**SERPIND1 Serpin family D member 1, Bos taurus [A6QPP2]**

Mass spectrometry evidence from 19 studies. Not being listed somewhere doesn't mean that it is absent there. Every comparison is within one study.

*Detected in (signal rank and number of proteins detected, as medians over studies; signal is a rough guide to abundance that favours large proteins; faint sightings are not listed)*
- blood plasma [no. 52 of 220 (2 studies, 50 to 54)]
- submandibular gland [no. 310 of 3100 (1 study)]
- foodcrust [no. 100 of 230 (1 study)]
- kidney [no. 530 of 5200 (1 study)]
- vitreous humor [no. 300 of 1200 (1 study)]
- testis [no. 590 of 4400 (1 study)]
- corpus luteum [no. 380 of 1700 (1 study)]
- kefir (microbial community with Bos taurus) [no. 220 of 390 (1 study)]
- milk [no. 230 of 410 (2 studies, 200 to 270)]
- milk (Bos mutus with Bos taurus) [no. 250 of 410 (1 study)]
- cottage cheese (microbial community with Bos taurus) [no. 330 of 700 (1 study)]
- rumen epithelium [no. 710 of 3000 (1 study)]
- skeletal muscle [no. 480 of 940 (1 study)]
- anterior pituitary [no. 980 of 3800 (1 study)]
- yogurt (microbial community with Bos taurus) [no. 400 of 580 (1 study)]
- cumulus cells [no. 870 of 2100 (1 study)]
- Brie cheese (microbial community with Bos taurus) [no. 850 of 1400 (1 study)]
- arcuate nucleus [no. 1500 of 4300 (1 study)]

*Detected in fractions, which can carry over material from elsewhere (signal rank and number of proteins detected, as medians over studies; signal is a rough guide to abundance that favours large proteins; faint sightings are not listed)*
- blood serum, filter-retained particles [no. 30 of 1100 (1 study)]
- vitreous humor, extracellular vesicles [no. 37 of 970 (1 study)]
- bone, guanidine HCl extract [no. 55 of 620 (1 study)]
- bone, hydroxylamine extract [no. 58 of 410 (1 study)]
- bone, hydroxylamine extract of residue [no. 51 of 290 (1 study)]
- uterine fluid, extracellular vesicles [no. 240 of 2100 (1 study)]
- ovarian medulla, decellularized extracellular matrix [no. 450 of 2200 (1 study)]

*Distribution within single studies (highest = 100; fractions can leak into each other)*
- ovarian medulla decellularized extracellular matrix 100, ovarian cortex decellularized extracellular matrix 49, oviduct decellularized extracellular matrix 25, endometrium decellularized extracellular matrix 18

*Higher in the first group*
- corpus luteum of German Fleckvieh dairy cows; pregnancy month >7 vs month 1-2: 1.5x (n=8)

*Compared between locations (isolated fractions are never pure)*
- Bos taurus decellularized extracellular matrix; ovarian cortex vs ovarian medulla: 2x lower (n=10)